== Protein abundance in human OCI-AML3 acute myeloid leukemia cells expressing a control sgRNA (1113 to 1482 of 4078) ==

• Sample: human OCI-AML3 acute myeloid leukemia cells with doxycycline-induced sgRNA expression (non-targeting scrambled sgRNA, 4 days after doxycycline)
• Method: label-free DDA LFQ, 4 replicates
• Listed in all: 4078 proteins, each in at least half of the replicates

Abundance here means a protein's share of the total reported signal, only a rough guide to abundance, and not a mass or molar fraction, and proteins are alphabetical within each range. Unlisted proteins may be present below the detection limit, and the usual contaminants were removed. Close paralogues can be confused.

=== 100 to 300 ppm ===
Gene	Name
AASDHPPT	L-aminoadipate-semialdehyde dehydrogenase-phosphopantetheinyl transferase
ABCF1	ATP-binding cassette sub-family F member 1
ABCF2	ATP-binding cassette sub-family F member 2
ACACA	Acetyl-CoA carboxylase 1
ACIN1	Apoptotic chromatin condensation inducer in the nucleus
ACOT7	Cytosolic acyl coenzyme A thioester hydrolase
ADRM1	Proteasomal ubiquitin receptor ADRM1
AIFM1	Apoptosis-inducing factor 1, mitochondrial
APOBR	Apolipoprotein B receptor
ARF4	ADP-ribosylation factor 4
ARHGEF1	Rho guanine nucleotide exchange factor 1
ARPC5L	Actin-related protein 2/3 complex subunit 5-like protein
ASS1	Argininosuccinate synthase
ATAD3A	ATPase family AAA domain-containing protein 3A
ATP1B3	Sodium/potassium-transporting ATPase subunit beta-3
ATP5MJ	ATP synthase F(0) complex subunit j, mitochondrial
BAX	Apoptosis regulator BAX
CAPN1	Calpain-1 catalytic subunit
CC2D1A	Coiled-coil and C2 domain-containing protein 1A
CDK1	Cyclin-dependent kinase 1
CHCHD2/CHCHD2P9	Coiled-coil-helix-coiled-coil-helix domain-containing protein 2
CHCHD3	MICOS complex subunit MIC19
CIAPIN1	Anamorsin
CLNS1A	Methylosome subunit pICln
CNOT8	CCR4-NOT transcription complex subunit 8
CNP	2',3'-cyclic-nucleotide 3'-phosphodiesterase
COA6	Cytochrome c oxidase assembly factor 6 homolog
COPS2	COP9 signalosome complex subunit 2
COX6C	Cytochrome c oxidase subunit 6C
CPPED1	Serine/threonine-protein phosphatase CPPED1
CSK	Tyrosine-protein kinase CSK
CTSS	Cathepsin S
CWF19L1	CWF19-like protein 1
DCXR	L-xylulose reductase
DDX24	ATP-dependent RNA helicase DDX24
DHCR24	Delta(24)-sterol reductase
DNAJB11	DnaJ homolog subfamily B member 11
DOCK10	Dedicator of cytokinesis protein 10
DOCK8	Dedicator of cytokinesis protein 8
DSP	Desmoplakin
ELAC2	Zinc phosphodiesterase ELAC protein 2
EMD	Emerin
ENOPH1	Enolase-phosphatase E1
ESD	S-formylglutathione hydrolase
FAM107B	Protein FAM107B
FAM162A	Protein FAM162A
FBXO30	F-box only protein 30
FKBP2	Peptidyl-prolyl cis-trans isomerase FKBP2
FTSJ3	pre-rRNA 2'-O-ribose RNA methyltransferase FTSJ3
FXR1	RNA-binding protein FXR1
GAR1	H/ACA ribonucleoprotein complex subunit 1
GCN1	Stalled ribosome sensor GCN1
GET3	ATPase GET3
GFPT1	Glutamine--fructose-6-phosphate aminotransferase [isomerizing] 1
GNAI3	Guanine nucleotide-binding protein G(i) subunit alpha-3
GOLPH3	Golgi phosphoprotein 3
GRHPR	Glyoxylate reductase/hydroxypyruvate reductase
GSR	Glutathione reductase, mitochondrial
GTF2B	Transcription initiation factor IIB
HACD3	Very-long-chain (3R)-3-hydroxyacyl-CoA dehydratase 3
HCFC1	Host cell factor 1
HP1BP3	Heterochromatin protein 1-binding protein 3
HSD17B11	Estradiol 17-beta-dehydrogenase 11
IMPA1	Inositol monophosphatase 1
ITGB1	Integrin beta-1
LAMP1	Lysosome-associated membrane glycoprotein 1
LAT2	Linker for activation of T-cells family member 2
LRRC47	Leucine-rich repeat-containing protein 47
LRRC8C	Volume-regulated anion channel subunit LRRC8C
LSM7	U6 snRNA-associated Sm-like protein LSm7
MAP2K2	Dual specificity mitogen-activated protein kinase kinase 2
MAT2B	Methionine adenosyltransferase 2 subunit beta
METAP1	Methionine aminopeptidase 1
MIDEAS	Mitotic deacetylase-associated SANT domain protein
MIPEP	Mitochondrial intermediate peptidase
MRPL37	Large ribosomal subunit protein mL37
MRPL43	Large ribosomal subunit protein mL43
MRPS18A	Large ribosomal subunit protein mL66
MTA2	Metastasis-associated protein MTA2
MYO1F	Unconventional myosin-If
MYO1G	Unconventional myosin-Ig
NAA15	N-alpha-acetyltransferase 15, NatA auxiliary subunit
NCBP1	Nuclear cap-binding protein subunit 1
NCKAP1L	Nck-associated protein 1-like
NDUFA4	Cytochrome c oxidase subunit NDUFA4
NDUFA5	NADH dehydrogenase [ubiquinone] 1 alpha subcomplex subunit 5
NDUFB10	NADH dehydrogenase [ubiquinone] 1 beta subcomplex subunit 10
NEK7	Serine/threonine-protein kinase Nek7
NSA2	Ribosome biogenesis protein NSA2 homolog
NUBP2	Cytosolic Fe-S cluster assembly factor NUBP2
PABPC4	Polyadenylate-binding protein 4
PAFAH1B1	Platelet-activating factor acetylhydrolase IB subunit beta
PCYT2	Ethanolamine-phosphate cytidylyltransferase
PDCD11	Protein RRP5 homolog
PDHB	Pyruvate dehydrogenase E1 component subunit beta, mitochondrial
PFDN1	Prefoldin subunit 1
PFDN4	Prefoldin subunit 4
PGLS	6-phosphogluconolactonase
PIN1	Peptidyl-prolyl cis-trans isomerase NIMA-interacting 1
PLCB2	1-phosphatidylinositol 4,5-bisphosphate phosphodiesterase beta-2
PMPCA	Mitochondrial-processing peptidase subunit alpha
POLR2E	DNA-directed RNA polymerases I, II, and III subunit RPABC1
POLR2H	DNA-directed RNA polymerases I, II, and III subunit RPABC3
PPA2	Inorganic pyrophosphatase 2, mitochondrial
PPIF	Peptidyl-prolyl cis-trans isomerase F, mitochondrial
PPP1CB	Serine/threonine-protein phosphatase PP1-beta catalytic subunit
PPP6C	Serine/threonine-protein phosphatase 6 catalytic subunit
PPT1	Palmitoyl-protein thioesterase 1
PQBP1	Polyglutamine-binding protein 1
PRKACA	cAMP-dependent protein kinase catalytic subunit alpha
PRKAR2A	cAMP-dependent protein kinase type II-alpha regulatory subunit
PRP4K	Serine/threonine-protein kinase PRP4 homolog
PSMB5	Proteasome subunit beta type-5
PSPH	Phosphoserine phosphatase
PTCD3	Small ribosomal subunit protein mS39
PTER	N-acetyltaurine hydrolase
PTPN7	Tyrosine-protein phosphatase non-receptor type 7
RAB11FIP1	Rab11 family-interacting protein 1
RAP2C	Ras-related protein Rap-2c
RASGRP2	RAS guanyl-releasing protein 2
RAVER1	Ribonucleoprotein PTB-binding 1
RBM14	RNA-binding protein 14
RCOR1	REST corepressor 1
REEP5	Receptor expression-enhancing protein 5
RPL39/RPL39P5	Large ribosomal subunit protein eL39
RPS27L	Ribosomal protein eS27-like
RPS6KA1	Ribosomal protein S6 kinase alpha-1
RRS1	Ribosome biogenesis regulatory protein homolog
S100A10	Protein S100-A10
SEC11A	Signal peptidase complex catalytic subunit SEC11A
SEC23B	Protein transport protein Sec23B
SERPINB6	Serpin B6
SLC25A11	Mitochondrial 2-oxoglutarate/malate carrier protein
SLC4A2	Anion exchange protein 2
SLIRP	SRA stem-loop-interacting RNA-binding protein, mitochondrial
SRCAP	Helicase SRCAP
SRP68	Signal recognition particle subunit SRP68
SRRM1	Serine/arginine repetitive matrix protein 1
SRRM2	Serine/arginine repetitive matrix protein 2
SRSF9	Serine/arginine-rich splicing factor 9
SSR1	Translocon-associated protein subunit alpha
SUMO1/SUMO1P1	Small ubiquitin-related modifier 1
TMED2	Transmembrane emp24 domain-containing protein 2
TMED9	Transmembrane emp24 domain-containing protein 9
TMEM33	Transmembrane protein 33
TMX1	Thioredoxin-related transmembrane protein 1
TOP2A	DNA topoisomerase 2-alpha
TRIM25	E3 ubiquitin/ISG15 ligase TRIM25
TRIM32	E3 ubiquitin-protein ligase TRIM32
TSPO	Translocator protein
TTC39C	Tetratricopeptide repeat protein 39C
TXN2	Thioredoxin, mitochondrial
TYMP	Thymidine phosphorylase
UBQLN1	Ubiquilin-1
UQCRFS1/UQCRFS1P1	Cytochrome b-c1 complex subunit Rieske, mitochondrial
USP5	Ubiquitin carboxyl-terminal hydrolase 5
VMP1	Vacuole membrane protein 1
XPO5	Exportin-5
XPO6	Exportin-6
ZC3H15	Zinc finger CCCH domain-containing protein 15
ZMPSTE24	CAAX prenyl protease 1 homolog
ZYX	Zyxin

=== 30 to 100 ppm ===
Gene	Protein name
ADI1	Acireductone dioxygenase
AGPS	Alkyldihydroxyacetonephosphate synthase, peroxisomal
AKAP9	A-kinase anchor protein 9
ANXA7	Annexin A7
AP1M1	AP-1 complex subunit mu-1
ATG3	Ubiquitin-like-conjugating enzyme ATG3
ATP6V1G1	V-type proton ATPase subunit G 1
BPNT1	3'(2'),5'-bisphosphate nucleotidase 1
BST2	Bone marrow stromal antigen 2
BUD23	18S rRNA (guanine-N(7))-methyltransferase
CAPZA2	F-actin-capping protein subunit alpha-2
CASP1	Caspase-1
CBR3	Carbonyl reductase [NADPH] 3
CD63	CD63 antigen
CHERP	Calcium homeostasis endoplasmic reticulum protein
CMSS1	Protein CMSS1
COASY	Bifunctional coenzyme A synthase
COPS3	COP9 signalosome complex subunit 3
COPS5	COP9 signalosome complex subunit 5
COPS6	COP9 signalosome complex subunit 6
COPS7B	COP9 signalosome complex subunit 7b
CORO1B	Coronin-1B
COX7A2	Cytochrome c oxidase subunit 7A2, mitochondrial
CRIP1	Cysteine-rich protein 1
CSTF1	Cleavage stimulation factor subunit 1
CTBP1	C-terminal-binding protein 1
CTSB	Cathepsin B
CYBC1	Cytochrome b-245 chaperone 1
CZIB	CXXC motif containing zinc binding protein
DAP	Death-associated protein 1
DCPS	m7GpppX diphosphatase
DDX23	Probable ATP-dependent RNA helicase DDX23
DHRS9	Dehydrogenase/reductase SDR family member 9
DHX30	ATP-dependent RNA helicase DHX30
DIAPH1	Protein diaphanous homolog 1
DIS3	Exosome complex exonuclease RRP44
DLAT	Dihydrolipoyllysine-residue acetyltransferase component of pyruvate dehydrogenase complex, mitochondrial
DNAJC5	DnaJ homolog subfamily C member 5
DNM2	Dynamin-2
DNTTIP1	Deoxynucleotidyltransferase terminal-interacting protein 1
DRG1	Developmentally-regulated GTP-binding protein 1
DYNLRB1	Dynein light chain roadblock-type 1
EDF1	Endothelial differentiation-related factor 1
EHD1	EH domain-containing protein 1
ENY2	Transcription and mRNA export factor ENY2
ERCC2	General transcription and DNA repair factor IIH helicase subunit XPD
FKBP8	Peptidyl-prolyl cis-trans isomerase FKBP8
FTH1	Ferritin heavy chain
FUBP3	Far upstream element-binding protein 3
GEMIN5	Gem-associated protein 5
GLS	Glutaminase kidney isoform, mitochondrial
GMPR2	GMP reductase 2
GPX1	Glutathione peroxidase 1
GRWD1	Glutamate-rich WD repeat-containing protein 1
GYG1	Glycogenin-1
HDHD2	Haloacid dehalogenase-like hydrolase domain-containing protein 2
HEATR1	HEAT repeat-containing protein 1
HMBS	Porphobilinogen deaminase
HNMT	Histamine N-methyltransferase
HNRNPH2	Heterogeneous nuclear ribonucleoprotein H2
IARS2	Isoleucine--tRNA ligase, mitochondrial
IDH3A	Isocitrate dehydrogenase [NAD] subunit alpha, mitochondrial
IDI1	Isopentenyl-diphosphate Delta-isomerase 1
KLC1	Kinesin light chain 1
LPXN	Leupaxin
MAN2B1	Lysosomal alpha-mannosidase
MAP1S	Microtubule-associated protein 1S
MARCKS	Myristoylated alanine-rich C-kinase substrate
MARS1	Methionine--tRNA ligase, cytoplasmic
MBD3	Methyl-CpG-binding domain protein 3
MEMO1	Protein MEMO1
METAP2	Methionine aminopeptidase 2
MGST3	Glutathione S-transferase 3, mitochondrial
MKRN2	E3 ubiquitin-protein ligase makorin-2
MLEC	Malectin
MPDU1	Mannose-P-dolichol utilization defect 1 protein
MRE11	Double-strand break repair protein MRE11
MT2A/MT1M	Metallothionein-2
MTREX	Exosome RNA helicase MTR4
MYADM	Myeloid-associated differentiation marker
NAA10	N-alpha-acetyltransferase 10
NAA50	N-alpha-acetyltransferase 50
NAMPT	Nicotinamide phosphoribosyltransferase
NAPA	Alpha-soluble NSF attachment protein
NCOA5	Nuclear receptor coactivator 5
NDUFS2	NADH dehydrogenase [ubiquinone] iron-sulfur protein 2, mitochondrial
NDUFS3	NADH dehydrogenase [ubiquinone] iron-sulfur protein 3, mitochondrial
NHP2	H/ACA ribonucleoprotein complex subunit 2
NIFK	MKI67 FHA domain-interacting nucleolar phosphoprotein
NPC2	NPC intracellular cholesterol transporter 2
NRDC	Nardilysin
NUP205	Nuclear pore complex protein Nup205
NUP93	Nuclear pore complex protein Nup93
OGFR	Opioid growth factor receptor
OSGEP	tRNA N6-adenosine threonylcarbamoyltransferase
OSTF1	Osteoclast-stimulating factor 1
PCK2	Phosphoenolpyruvate carboxykinase [GTP], mitochondrial
PCNP	PEST proteolytic signal-containing nuclear protein
PDCD4	Programmed cell death protein 4
PDS5A	Sister chromatid cohesion protein PDS5 homolog A
PELP1	Proline-, glutamic acid- and leucine-rich protein 1
PGM1	Phosphoglucomutase-1
PGM2	Phosphopentomutase
PHPT1	14 kDa phosphohistidine phosphatase
PITPNB	Phosphatidylinositol transfer protein beta isoform
PLAUR	Urokinase plasminogen activator surface receptor
PLD3	5'-3' exonuclease PLD3
PMPCB	Mitochondrial-processing peptidase subunit beta
PMVK	Phosphomevalonate kinase
PNO1	RNA-binding protein PNO1
POLR1C	DNA-directed RNA polymerases I and III subunit RPAC1
PPIE	Peptidyl-prolyl cis-trans isomerase E
PPIH	Peptidyl-prolyl cis-trans isomerase H
PPP1R14B	Protein phosphatase 1 regulatory subunit 14B
PPP1R7	Protein phosphatase 1 regulatory subunit 7
PPP1R8	Nuclear inhibitor of protein phosphatase 1
PPP5C	Serine/threonine-protein phosphatase 5
PPP6R1	Serine/threonine-protein phosphatase 6 regulatory subunit 1
PPP6R3	Serine/threonine-protein phosphatase 6 regulatory subunit 3
PRPF40A	Pre-mRNA-processing factor 40 homolog A
PRRC2C	Protein PRRC2C
PSMB10	Proteasome subunit beta type-10
PSMD10	26S proteasome non-ATPase regulatory subunit 10
PSMD8	26S proteasome non-ATPase regulatory subunit 8
PTPRC	Receptor-type tyrosine-protein phosphatase C
PTRH2	Peptidyl-tRNA hydrolase 2, mitochondrial
PUM3	Pumilio homolog 3
PYM1	Partner of Y14 and mago
RAB1B	Ras-related protein Rab-1B
RAB34	Ras-related protein Rab-34
RABGGTA	Geranylgeranyl transferase type-2 subunit alpha
RAD23A	UV excision repair protein RAD23 homolog A
RAE1	mRNA export factor RAE1
RALB	Ras-related protein Ral-B
RBM12B	RNA-binding protein 12B
RBM25	RNA-binding protein 25
RIOX2	Ribosomal oxygenase 2
RNASE2	Non-secretory ribonuclease
RNASEH2A	Ribonuclease H2 subunit A
RO60	RNA-binding protein RO60
RRBP1	Ribosome-binding protein 1
RRM1	Ribonucleoside-diphosphate reductase large subunit
RSU1	Ras suppressor protein 1
S100A8	Protein S100-A8
SAMM50	Sorting and assembly machinery component 50 homolog
SCAMP2	Secretory carrier-associated membrane protein 2
SCAMP3	Secretory carrier-associated membrane protein 3
SDAD1	Protein SDA1 homolog
SDHC	Succinate dehydrogenase cytochrome b560 subunit, mitochondrial
SEC22B	Vesicle-trafficking protein SEC22b
SEC61B	Protein transport protein Sec61 subunit beta
SEC63	Translocation protein SEC63 homolog
SEPTIN2	Septin-2
SEPTIN7	Septin-7
SERPINB8	Serpin B8
SHTN1	Shootin-1
SLC25A10	Mitochondrial dicarboxylate carrier
SMN1	Survival motor neuron protein
SMNDC1	Survival of motor neuron-related-splicing factor 30
SMS	Spermine synthase
SMU1	WD40 repeat-containing protein SMU1
SNTB1	Beta-1-syntrophin
SNW1	SNW domain-containing protein 1
SNX2	Sorting nexin-2
SON	Protein SON
SPAG5	Sperm-associated antigen 5
SPCS3	Signal peptidase complex subunit 3
SPN	Leukosialin
SQOR	Sulfide:quinone oxidoreductase, mitochondrial
SRP19	Signal recognition particle 19 kDa protein
STAT1	Signal transducer and activator of transcription 1-alpha/beta
STING1	Stimulator of interferon genes protein
STK26	Serine/threonine-protein kinase 26
STT3B	Dolichyl-diphosphooligosaccharide--protein glycosyltransferase subunit STT3B
SUCLG1	Succinate--CoA ligase [ADP/GDP-forming] subunit alpha, mitochondrial
SYK	Tyrosine-protein kinase SYK
SYNGR2	Synaptogyrin-2
TAF15	TATA-binding protein-associated factor 2N
TBCE	Tubulin-specific chaperone E
TBRG4	FAST kinase domain-containing protein 4
TCEA1	Transcription elongation factor A protein 1
TFAM	Transcription factor A, mitochondrial
TFRC	Transferrin receptor protein 1
TGOLN2	Trans-Golgi network integral membrane protein 2
THUMPD1	THUMP domain-containing protein 1
TIMM44	Mitochondrial import inner membrane translocase subunit TIM44
TIPRL	TIP41-like protein
TMX3	Protein disulfide-isomerase TMX3
TNFAIP8L2	Tumor necrosis factor alpha-induced protein 8-like protein 2
TNPO3	Transportin-3
TOMM70	Mitochondrial import receptor subunit TOM70
TRA2A	Transformer-2 protein homolog alpha
TRNT1	CCA tRNA nucleotidyltransferase 1, mitochondrial
TSFM	Elongation factor Ts, mitochondrial
TXNRD1	Thioredoxin reductase 1, cytoplasmic
U2SURP	U2 snRNP-associated SURP motif-containing protein
UGGT1	UDP-glucose:glycoprotein glucosyltransferase 1
UMPS	Uridine 5'-monophosphate synthase
USO1	General vesicular transport factor p115
USP15	Ubiquitin carboxyl-terminal hydrolase 15
USP39	Ubiquitin carboxyl-terminal hydrolase 39
UTP20	Small subunit processome component 20 homolog
VAMP3	Vesicle-associated membrane protein 3
VAMP8	Vesicle-associated membrane protein 8
WDR82	WD repeat-containing protein 82
XPOT	Exportin-T
XRN2	5'-3' exoribonuclease 2
YTHDF2	YTH domain-containing family protein 2